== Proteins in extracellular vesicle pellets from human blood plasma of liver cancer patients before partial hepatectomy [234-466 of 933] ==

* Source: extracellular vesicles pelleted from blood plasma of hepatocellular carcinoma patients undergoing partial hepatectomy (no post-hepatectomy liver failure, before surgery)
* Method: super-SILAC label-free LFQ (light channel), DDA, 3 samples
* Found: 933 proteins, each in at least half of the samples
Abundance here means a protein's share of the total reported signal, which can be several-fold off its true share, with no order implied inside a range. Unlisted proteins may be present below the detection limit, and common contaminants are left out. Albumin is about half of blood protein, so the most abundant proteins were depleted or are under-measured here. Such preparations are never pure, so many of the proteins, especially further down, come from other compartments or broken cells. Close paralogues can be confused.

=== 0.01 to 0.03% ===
* Alpha-actinin-1 (ACTN1)	annotated in: cytoplasm and cytoskeleton
* Alpha-actinin-4 (ACTN4)	annotated in: nucleus and cytoplasm
* Adenosylhomocysteinase (AHCY)	annotated in: cytoplasm and melanosome
* Fructose-bisphosphate aldolase C (ALDOC)
* Annexin A1 (ANXA1)	annotated in: nucleus and cytoplasm
* ATPase family AAA domain-containing protein 2 (ATAD2)	annotated in: nucleus
* ATP synthase F(1) complex subunit alpha, mitochondrial (ATP5F1A)	annotated in: mitochondrion and cell membrane
* ATP synthase peripheral stalk subunit OSCP, mitochondrial (ATP5PO)	annotated in: mitochondrion
* Zinc-alpha-2-glycoprotein (AZGP1)	annotated in: secreted
* Beta-2-microglobulin (B2M)	annotated in: secreted and cell surface
* Complement component 1 Q subcomponent-binding protein, mitochondrial (C1QBP)	annotated in: mitochondrion and nucleus
* Complement C2 (C2)	annotated in: secreted and cell surface
* Carbonic anhydrase 2 (CA2)	annotated in: cytoplasm and cell membrane
* Calmodulin-3 (CALM3/CALM2/CALM1)	annotated in: cytoplasm and cytoskeleton
* Calreticulin (CALR)	annotated in: endoplasmic reticulum and cytoplasm
* Calnexin (CANX)	annotated in: endoplasmic reticulum and mitochondrion
* T-complex protein 1 subunit beta (CCT2)	annotated in: cytoplasm
* T-complex protein 1 subunit delta (CCT4)	annotated in: cytoplasm and melanosome
* T-complex protein 1 subunit zeta (CCT6A)	annotated in: cytoplasm
* T-complex protein 1 subunit eta (CCT7)	annotated in: cytoplasm
* T-complex protein 1 subunit theta (CCT8)	annotated in: cytoplasm and cytoskeleton
* Creatine kinase B-type (CKB)	annotated in: cytoplasm and cytosol
* Bis(monoacylglycero)phosphate synthase CLN5 (CLN5)	annotated in: lysosome and membrane
* Clathrin heavy chain 1 (CLTC)	annotated in: cytoplasmic vesicle membrane and membrane
* Carboxypeptidase B2 (CPB2)	annotated in: secreted
* ATP-dependent RNA helicase DDX39A (DDX39A)	annotated in: nucleus and cytoplasm
* Spliceosome RNA helicase DDX39B (DDX39B)	annotated in: nucleus and cytoplasm
* Elongation factor 1-gamma (EEF1G)
* Eukaryotic translation initiation factor 3 subunit F (EIF3F)	annotated in: cytoplasm
* Eukaryotic translation initiation factor 5A-1 (EIF5A/EIF5A2/EIF5AL1)	annotated in: cytoplasm and nucleus
* Enhancer of rudimentary homolog (ERH)	annotated in: nucleus
* Ezrin (EZR)	annotated in: apical cell membrane and cell projection
* Coagulation factor XII (F12)	annotated in: secreted
* Peptidyl-prolyl cis-trans isomerase FKBP4 (FKBP4)	annotated in: cytoplasm and cytosol
* Filamin-A (FLNA)	annotated in: cytoplasm and cell cortex
* Far upstream element-binding protein 1 (FUBP1)	annotated in: nucleus
* RNA-binding protein FUS (FUS)	annotated in: nucleus
* Lactoylglutathione lyase (GLO1)
* Guanine nucleotide-binding protein G(I)/G(S)/G(T) subunit beta-1 (GNB1)
* Guanine nucleotide-binding protein G(I)/G(S)/G(T) subunit beta-2 (GNB2/GNB4)	annotated in: cytoplasm and perinuclear region
* Glucose-6-phosphate isomerase (GPI)	annotated in: cytoplasm and secreted
* Histone H2A type 2-B (H2AC21)	annotated in: nucleus and chromosome
* Histone H2A.V (H2AZ2/H2AZ1)	annotated in: nucleus and chromosome
* Histone H4 (H4C1)	annotated in: nucleus and chromosome
* Heterogeneous nuclear ribonucleoproteins A2/B1 (HNRNPA2B1)	annotated in: nucleus and nucleoplasm
* Heterogeneous nuclear ribonucleoprotein D0 (HNRNPD)	annotated in: nucleus and cytoplasm
* Heterogeneous nuclear ribonucleoprotein D-like (HNRNPDL)	annotated in: nucleus and cytoplasm
* Heterogeneous nuclear ribonucleoprotein M (HNRNPM)	annotated in: nucleus and nucleolus
* Heterogeneous nuclear ribonucleoprotein R (HNRNPR)	annotated in: nucleus and microsome
* Heterogeneous nuclear ribonucleoprotein U (HNRNPU)	annotated in: nucleus and chromosome
* Stress-70 protein, mitochondrial (HSPA9)	annotated in: mitochondrion and nucleus
* Heat shock protein beta-1 (HSPB1)	annotated in: cytoplasm and nucleus
* Immunoglobulin heavy variable 1-18 (IGHV1-18)	annotated in: secreted and cell membrane
* Immunoglobulin heavy variable 2-5 (IGHV2-5)	annotated in: secreted and cell membrane
* Immunoglobulin heavy variable 4-28 (IGHV4-28)	annotated in: secreted and cell membrane
* Immunoglobulin heavy variable 4-4 (IGHV4-4)	annotated in: secreted and cell membrane
* Immunoglobulin kappa joining 1 (IGKJ1)	annotated in: secreted and cell membrane
* Immunoglobulin kappa variable 1-17 (IGKV1-17)	annotated in: secreted and cell membrane
* Immunoglobulin lambda variable 2-14 (IGLV2-14)	annotated in: secreted and cell membrane
* Immunoglobulin lambda variable 2-23 (IGLV2-23)	annotated in: secreted and cell membrane
* Immunoglobulin lambda variable 3-1 (IGLV3-1)	annotated in: secreted and cell membrane
* Immunoglobulin lambda variable 4-69 (IGLV4-69)	annotated in: secreted and cell membrane
* Interleukin enhancer-binding factor 3 (ILF3)	annotated in: nucleus and nucleolus
* Inosine-5'-monophosphate dehydrogenase 2 (IMPDH2)	annotated in: cytoplasm and nucleus
* Kelch-like ECH-associated protein 1 (KEAP1)	annotated in: cytoplasm and nucleus
* KH domain-containing, RNA-binding, signal transduction-associated protein 3 (KHDRBS3)	annotated in: nucleus
* Far upstream element-binding protein 2 (KHSRP)	annotated in: nucleus and cytoplasm
* Plasma kallikrein (KLKB1)	annotated in: secreted
* Importin subunit beta-1 (KPNB1)	annotated in: cytoplasm and nucleus
* Galectin-1 (LGALS1)	annotated in: secreted and extracellular space
* Lamin-B1 (LMNB1)	annotated in: nucleus
* Leucine-rich alpha-2-glycoprotein (LRG1)	annotated in: secreted
* Leucine-rich PPR motif-containing protein, mitochondrial (LRPPRC)	annotated in: mitochondrion and nucleus
* Lysozyme C (LYZ)	annotated in: secreted
* Moesin (MSN)	annotated in: cell membrane and cytoplasm
* Myosin-10 (MYH10)	annotated in: cell projection and lamellipodium
* Myosin light chain 6B (MYL6B)
* Nascent polypeptide-associated complex subunit alpha, muscle-specific form (NACA)	annotated in: cytoplasm and nucleus
* Nucleosome assembly protein 1-like 1 (NAP1L1)	annotated in: nucleus and melanosome
* Nuclear autoantigenic sperm protein (NASP)	annotated in: cytoplasm and nucleus
* Nucleoside diphosphate kinase B (NME2/NME2P1)	annotated in: cytoplasm and cell projection
* Vesicle-fusing ATPase (NSF)	annotated in: cytoplasm
* Oncoprotein-induced transcript 3 protein (OIT3)	annotated in: nucleus
* Polyadenylate-binding protein 1 (PABPC1/PABPC3)	annotated in: cytoplasm and stress granule
* Polyadenylate-binding protein 4 (PABPC4)	annotated in: cytoplasm
* Bifunctional phosphoribosylaminoimidazole carboxylase/phosphoribosylaminoimidazole succinocarboxamide synthetase (PAICS)
* Poly(rC)-binding protein 1 (PCBP1)	annotated in: nucleus and cytoplasm
* Poly(rC)-binding protein 2 (PCBP2)	annotated in: nucleus and cytoplasm
* Protein disulfide-isomerase A4 (PDIA4)	annotated in: endoplasmic reticulum and melanosome
* Phosphatidylethanolamine-binding protein 1 (PEBP1)	annotated in: cytoplasm
* 6-phosphogluconate dehydrogenase, decarboxylating (PGD)	annotated in: cytoplasm
* DNA-directed RNA polymerases I, II, and III subunit RPABC3 (POLR2H)	annotated in: nucleus and nucleolus
* Serum paraoxonase/arylesterase 1 (PON1)	annotated in: secreted and extracellular space
* Inorganic pyrophosphatase (PPA1)	annotated in: cytoplasm
* Peptidyl-prolyl cis-trans isomerase B (PPIB)	annotated in: virion and endoplasmic reticulum
* Thioredoxin-dependent peroxide reductase, mitochondrial (PRDX3)	annotated in: mitochondrion and cytoplasm
* Peroxiredoxin-6 (PRDX6)	annotated in: cytoplasm and lysosome
* Glucosidase 2 subunit beta (PRKCSH)	annotated in: endoplasmic reticulum
* Phosphoserine aminotransferase (PSAT1)
* Proteasome subunit alpha type-3 (PSMA3)	annotated in: cytoplasm and nucleus
* Proteasome subunit alpha type-4 (PSMA4)	annotated in: cytoplasm and nucleus
* Proteasome subunit alpha type-6 (PSMA6)	annotated in: cytoplasm and nucleus
* Proteasome subunit beta type-5 (PSMB5)	annotated in: cytoplasm and nucleus
* Prostaglandin E synthase 3 (PTGES3)	annotated in: cytoplasm
* Ras-related protein Rab-10 (RAB10)	annotated in: cytoplasmic vesicle membrane and Golgi
* Ras-related protein Rab-1B (RAB1B)	annotated in: cytoplasm and membrane
* Ras-related protein Rab-7a (RAB7A)	annotated in: cytoplasmic vesicle and phagosome membrane
* Ras-related protein Rab-8A (RAB8A)	annotated in: cell membrane and Golgi
* Ras-related protein Rab-8B (RAB8B)	annotated in: cell membrane and cytoplasmic vesicle
* Small ribosomal subunit protein RACK1 (RACK1)	annotated in: cell membrane and cytoplasm
* Ran-specific GTPase-activating protein (RANBP1)
* RNA-binding motif protein, X chromosome (RBMX)	annotated in: nucleus
* RNA binding motif protein, X-linked-like-1 (RBMXL1)	annotated in: nucleus
* Radixin (RDX)	annotated in: cell membrane and cytoplasm
* Large ribosomal subunit protein uL11 (RPL12)	annotated in: cytoplasm
* Large ribosomal subunit protein uL13 (RPL13A)	annotated in: cytoplasm
* Large ribosomal subunit protein eL15 (RPL15)	annotated in: cytoplasm
* Large ribosomal subunit protein eL18 (RPL18)	annotated in: cytoplasm and cytosol
* Large ribosomal subunit protein eL20 (RPL18A)	annotated in: cytoplasm
* Large ribosomal subunit protein eL21 (RPL21)	annotated in: cytoplasm and cytosol
* Large ribosomal subunit protein uL23 (RPL23A)	annotated in: cytoplasm and nucleus
* Large ribosomal subunit protein uL29 (RPL35)	annotated in: cytoplasm
* Large ribosomal subunit protein uL4 (RPL4)	annotated in: cytoplasm
* Large ribosomal subunit protein uL18 (RPL5)	annotated in: cytoplasm and nucleus
* Large ribosomal subunit protein eL6 (RPL6)	annotated in: cytoplasm and cytosol
* Large ribosomal subunit protein uL30 (RPL7)	annotated in: cytoplasm
* Large ribosomal subunit protein uL10 (RPLP0/RPLP0P6)	annotated in: nucleus and cytoplasm
* Small ribosomal subunit protein eS10 (RPS10)	annotated in: cytoplasm and nucleus
* Small ribosomal subunit protein uS17 (RPS11)	annotated in: cytoplasm and nucleus
* Small ribosomal subunit protein eS12 (RPS12)	annotated in: cytoplasm and nucleus
* Small ribosomal subunit protein uS9 (RPS16)	annotated in: cytoplasm and nucleus
* Small ribosomal subunit protein eS17 (RPS17)	annotated in: cytoplasm and nucleus
* Small ribosomal subunit protein uS13 (RPS18)	annotated in: cytoplasm
* Small ribosomal subunit protein eS19 (RPS19)	annotated in: cytoplasm and nucleus
* Small ribosomal subunit protein uS5 (RPS2)	annotated in: cytoplasm and nucleus
* Small ribosomal subunit protein uS12 (RPS23)	annotated in: cytoplasm and cytosol
* Small ribosomal subunit protein uS3 (RPS3)	annotated in: cytoplasm and nucleus
* Small ribosomal subunit protein eS1 (RPS3A)	annotated in: cytoplasm and nucleus
* Small ribosomal subunit protein eS4, X isoform (RPS4X/RPS4Y2)	annotated in: cytoplasm and nucleus
* Small ribosomal subunit protein eS7 (RPS7)	annotated in: cytoplasm and cytoskeleton
* Small ribosomal subunit protein eS8 (RPS8)	annotated in: cytoplasm and membrane
* RuvB-like 2 (RUVBL2)	annotated in: nucleus and nucleoplasm
* Protein S100-A4 (S100A4)	annotated in: secreted and nucleus
* Kallistatin (SERPINA4)	annotated in: secreted
* Heparin cofactor 2 (SERPIND1)
* Splicing factor 3A subunit 1 (SF3A1)	annotated in: nucleus
* Splicing factor, proline- and glutamine-rich (SFPQ)	annotated in: nucleus and cytoplasm
* Serine hydroxymethyltransferase, mitochondrial (SHMT2)	annotated in: mitochondrion and cytoplasm
* Spectrin alpha chain, non-erythrocytic 1 (SPTAN1)	annotated in: cytoplasm and cytoskeleton
* Hsc70-interacting protein (ST13/ST13P5/ST13P4)	annotated in: cytoplasm
* Stress-induced-phosphoprotein 1 (STIP1)	annotated in: cytoplasm and nucleus
* Small ubiquitin-related modifier 2 (SUMO2)	annotated in: nucleus and pml body
* Heterogeneous nuclear ribonucleoprotein Q (SYNCRIP)	annotated in: cytoplasm and microsome
* TATA-binding protein-associated factor 2N (TAF15)	annotated in: nucleus and cytoplasm
* Transaldolase (TALDO1)	annotated in: nucleus and cytoplasm
* T-complex protein 1 subunit alpha (TCP1)	annotated in: cytoplasm and cytosol
* THO complex subunit 1 (THOC1)	annotated in: nucleus and nucleoplasm
* Transketolase (TKT)
* Tropomyosin alpha-3 chain (TPM3)	annotated in: cytoplasm and cytoskeleton
* Tropomyosin alpha-4 chain (TPM4)	annotated in: cytoplasm and cytoskeleton
* Titin (TTN)	annotated in: cytoplasm and nucleus
* Splicing factor U2AF 65 kDa subunit (U2AF2)	annotated in: nucleus
* Ubiquitin-like modifier-activating enzyme 1 (UBA1)	annotated in: cytoplasm and mitochondrion
* Vinculin (VCL)	annotated in: cell membrane and cell junction
* Non-selective voltage-gated ion channel VDAC1 (VDAC1)	annotated in: mitochondrion and cell membrane
* Non-selective voltage-gated ion channel VDAC2 (VDAC2)	annotated in: mitochondrion and membrane
* X-ray repair cross-complementing protein 5 (XRCC5)	annotated in: nucleus and nucleolus
* Tyrosine--tRNA ligase, cytoplasmic (YARS1)	annotated in: cytoplasm and nucleus

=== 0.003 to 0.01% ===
* ATP-citrate synthase (ACLY)	annotated in: cytoplasm and cytosol
* A disintegrin and metalloproteinase with thrombospondin motifs 13 (ADAMTS13)	annotated in: secreted
* Alcohol dehydrogenase class-3 (ADH5)	annotated in: cytoplasm
* Fructose-bisphosphate aldolase B (ALDOB)	annotated in: cytoplasm and cytosol
* ADP-ribosylation factor 1 (ARF1/ARF3)	annotated in: Golgi and synapse
* Asparagine synthetase [glutamine-hydrolyzing] (ASNS)
* Bone morphogenetic protein 1 (BMP1)	annotated in: Golgi and secreted
* Calcyclin-binding protein (CACYBP)	annotated in: nucleus and cytoplasm
* T-complex protein 1 subunit epsilon (CCT5)	annotated in: cytoplasm and cytoskeleton
* Oxygen-dependent coproporphyrinogen-III oxidase, mitochondrial (CPOX)	annotated in: mitochondrion
* Drebrin (DBN1)	annotated in: cytoplasm and cell projection
* Probable ATP-dependent RNA helicase DDX5 (DDX5)	annotated in: nucleus and nucleolus
* Eukaryotic translation initiation factor 3 subunit L (EIF3L)	annotated in: cytoplasm
* Eukaryotic translation initiation factor 3 subunit M (EIF3M)	annotated in: cytoplasm
* Fatty acid-binding protein 5 (FABP5)	annotated in: cytoplasm and nucleus
* Fatty acid synthase (FASN)	annotated in: cytoplasm and melanosome
* Fascin (FSCN1)	annotated in: cytoplasm and cytosol
* Glycine--tRNA ligase (GARS1)	annotated in: cytoplasm and cell projection
* Rab GDP dissociation inhibitor alpha (GDI1)	annotated in: cytoplasm and Golgi
* Rab GDP dissociation inhibitor beta (GDI2)	annotated in: cytoplasm and membrane
* Hydroxyacyl-coenzyme A dehydrogenase, mitochondrial (HADH)	annotated in: mitochondrion
* Heterogeneous nuclear ribonucleoprotein H (HNRNPH1)	annotated in: nucleus and nucleoplasm
* Heterogeneous nuclear ribonucleoprotein L (HNRNPL)	annotated in: nucleus and nucleoplasm
* Hypoxanthine-guanine phosphoribosyltransferase (HPRT1)	annotated in: cytoplasm
* Heat shock 70 kDa protein 14 (HSPA14)	annotated in: cytoplasm and cytosol
* Immunoglobulin heavy variable 2-26 (IGHV2-26)	annotated in: secreted and cell membrane
* Probable non-functional immunoglobulin kappa variable 6D-41 (IGKV6D-41/IGKV6D-21)	annotated in: secreted and cell membrane
* KH domain-containing, RNA-binding, signal transduction-associated protein 1 (KHDRBS1)	annotated in: nucleus and cytoplasm
* Lipopolysaccharide-binding protein (LBP)	annotated in: secreted and cytoplasmic granule membrane
* Prelamin-A/C (LMNA)	annotated in: nucleus and nucleoplasm
* Cytochrome c oxidase subunit NDUFA4 (NDUFA4)	annotated in: mitochondrion
* Nuclear migration protein nudC (NUDC)	annotated in: cytoplasm and cytoskeleton
* Nuclear transport factor 2 (NUTF2)	annotated in: cytoplasm and cytosol
* Proliferation-associated protein 2G4 (PA2G4)	annotated in: cytoplasm and nucleus
* Protein disulfide-isomerase A6 (PDIA6)	annotated in: endoplasmic reticulum and cell membrane
* N-acetylmuramoyl-L-alanine amidase (PGLYRP2)	annotated in: secreted and membrane
* Perilipin-3 (PLIN3)	annotated in: lipid droplet and endosome membrane
* Peroxiredoxin-5, mitochondrial (PRDX5)	annotated in: mitochondrion and cytoplasm
* Pre-mRNA-processing factor 19 (PRPF19)	annotated in: nucleus and nucleoplasm
* Prosaposin (PSAP)	annotated in: lysosome and secreted
* Proteasome subunit alpha type-5 (PSMA5)	annotated in: cytoplasm and nucleus
* Parathymosin (PTMS)
* Ras-related protein Rab-11B (RAB11B)	annotated in: recycling endosome membrane and cytoplasmic vesicle
* RNA-binding protein Raly (RALY)	annotated in: nucleus
* Ras-related protein Rap-1A (RAP1A)	annotated in: cell membrane and cytoplasm
* Histone-binding protein RBBP4 (RBBP4)	annotated in: nucleus and chromosome
* Histone-binding protein RBBP7 (RBBP7)	annotated in: nucleus
* Reticulocalbin-1 (RCN1)	annotated in: endoplasmic reticulum
* Large ribosomal subunit protein uL5 (RPL11)	annotated in: nucleus and nucleolus
* Large ribosomal subunit protein eL22 (RPL22)	annotated in: cytoplasm
* Large ribosomal subunit protein eL24 (RPL24)	annotated in: cytoplasm
* Small ribosomal subunit protein uS11 (RPS14)	annotated in: cytoplasm and nucleus
* Small ribosomal subunit protein eS24 (RPS24)	annotated in: cytoplasm and nucleus
* Small ribosomal subunit protein uS2 (RPSA)	annotated in: cell membrane and cytoplasm
* Septin-7 (SEPTIN7)	annotated in: cytoplasm and chromosome
* Solute carrier family 25 member 3 (SLC25A3)	annotated in: mitochondrion
* Serine/arginine-rich splicing factor 1 (SRSF1)	annotated in: cytoplasm and nucleus
* Small ubiquitin-related modifier 1 (SUMO1/SUMO1P1)	annotated in: nucleus and cytoplasm
* Splicing factor U2AF 35 kDa subunit (U2AF1)	annotated in: nucleus
* Ubiquitin-conjugating enzyme E2 variant 1 (UBE2V1)	annotated in: nucleus
* Ubiquitin-conjugating enzyme E2 variant 2 (UBE2V2)
* Ubiquitin carboxyl-terminal hydrolase isozyme L1 (UCHL1)	annotated in: cytoplasm and endoplasmic reticulum
* Cytochrome b-c1 complex subunit 2, mitochondrial (UQCRC2)	annotated in: mitochondrion
* Transitional endoplasmic reticulum ATPase (VCP)	annotated in: cytoplasm and cytosol
* Non-selective voltage-gated ion channel VDAC3 (VDAC3)	annotated in: mitochondrion and membrane